== Aedes aegypti Mesencephalic astrocyte-derived neurotrophic factor homolog (5569016) ==

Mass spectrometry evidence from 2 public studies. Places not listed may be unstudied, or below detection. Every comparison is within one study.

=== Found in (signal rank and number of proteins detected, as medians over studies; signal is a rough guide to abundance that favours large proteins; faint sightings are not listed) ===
  midgut	#840 of 2900 (1 study)
  embryo (Aedes aegypti with Wolbachia pipientis)	#710 of 1000 (1 study)

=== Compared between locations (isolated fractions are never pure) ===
  Aedes aegypti | early embryo vs testis | 6-fold higher (n=3)